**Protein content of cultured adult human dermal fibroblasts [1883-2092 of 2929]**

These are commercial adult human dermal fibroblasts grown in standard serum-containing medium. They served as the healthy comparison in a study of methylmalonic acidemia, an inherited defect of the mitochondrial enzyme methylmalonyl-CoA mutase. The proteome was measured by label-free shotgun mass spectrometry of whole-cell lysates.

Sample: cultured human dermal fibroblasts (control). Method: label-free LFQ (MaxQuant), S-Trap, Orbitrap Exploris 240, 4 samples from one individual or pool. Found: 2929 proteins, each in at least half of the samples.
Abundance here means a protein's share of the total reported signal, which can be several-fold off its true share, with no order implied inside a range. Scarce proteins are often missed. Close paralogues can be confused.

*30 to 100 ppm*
ABCE1
ABHD14B
ACADSB
ACOX3
ACSL1
ADK
AFG3L2
AGFG1
AIP
AKR1C3/AKR1C4
ANTXR2
APP
APRT
ARL3
ARMCX1
ARMCX2
ASL
ATP1B1
ATP2C1
ATP6AP2
ATXN2
AUP1
B4GALT4
BAG6
BZW2
CAD
CAP2
CARM1
CASK
CCAR1
CCNY
CDK1
CDS2
CEP170
CES1
CIRBP
CLINT1
CMTM6
COLEC12
CPPED1
CRK
CRKL
CSTF1
CTBP1
CTNNBL1
DCTD
DCTN6
DDX21
DECR2
DERL2
DGKA
DHRS1
DNAJB4
DNAJC1
DNAJC11
DNPEP
DRG1
DTD1
EDF1
EIF2AK2
EIF3J
EMC4
EPN1
ETFDH
EXOC2
FADS2
FADS3
FAM234A
FEN1
FLRT2
GART
GCDH
GDE1
GFUS
GMPPA
GNPAT
GOLGA4
GOT1
GPR89B/GPR89A
GRB2
GSTM2
GTF2I
HCFC1
HDGFL2
HMGA1
HRNR
HSPA2
IGF2BP3
ITGA6
ITPR3
KRT16
KYAT3
LANCL1
LARP1
LPAR1
MAGED2
MALRD1
MAP1S
MAPK3
MCCC2
MCM2
MCM6
MCM7
MIA2
MMP2
MRPL1
MRPL15
MRPL24
MRPL37
MRPL4
MRPS22
MSH2
MT-ND5
MYBBP1A
MYL9
NAA10
NAPG
NASP
NDUFB10
NDUFB4
NDUFB6
NLN
NOP56
NPM3
NUDT5
NUMB
NUP93
OGFOD3
OPTN
OSBPL3
PABPN1
PHPT1
PIP4K2A
PITPNA
PITPNB
PNPT1
POLDIP2
POLR2H
POSTN
PPP2R2A
PPP5C
PPP6C
PREB
PRKAA1
PRKAG1
PRKG1
PRPF31
PRPF6
PSME2
PSMG2
PTCD3
PTGR1
QDPR
RAB31
RAC2
RBM25
RBM8A
RBPMS
RELA
ROCK2
RPA1
RRP12
SARNP
SART3
SCO1
SCRIB
SDC1
SF3B4
SLC12A2
SLC25A20
SLC27A1
SLC2A1
SLC38A10
SNX5
SQSTM1
SRRM2
STAM
STAT3
STAU1
STRN
STS
SUN2
TAP1
TCERG1
TMEM104
TMEM11
TMEM147
TOP2B/TOP2A
TRIO
TSNAX
TUBG1/TUBG2
TXLNA
TXNDC17
UBLCP1
UBR4
UFC1
UMPS
USE1
USP10
VTI1B
WASHC2A/WASHC2C
WASHC5
WDR82
WNT5A
XPNPEP1
YAP1
YBX3
YIPF6
YTHDF3
ZFPL1